## I79_004852 Kinesin-like protein KIF14 in Cricetulus griseus

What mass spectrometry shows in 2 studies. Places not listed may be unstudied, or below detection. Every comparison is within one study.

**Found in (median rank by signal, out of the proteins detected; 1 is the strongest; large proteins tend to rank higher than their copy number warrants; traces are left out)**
CHO-K1 cells  rank 2800 of 5500 (1 study)

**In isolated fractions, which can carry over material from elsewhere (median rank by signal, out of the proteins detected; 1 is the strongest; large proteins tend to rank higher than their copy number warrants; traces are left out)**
CHO-K1 cells, microvesicles  rank 11 of 300 (1 study)

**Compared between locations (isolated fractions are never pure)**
Cricetulus griseus CHO-K1 cells; small extracellular vesicles vs microvesicles, logarithmic phase: quantified only in MV log phase (n=2)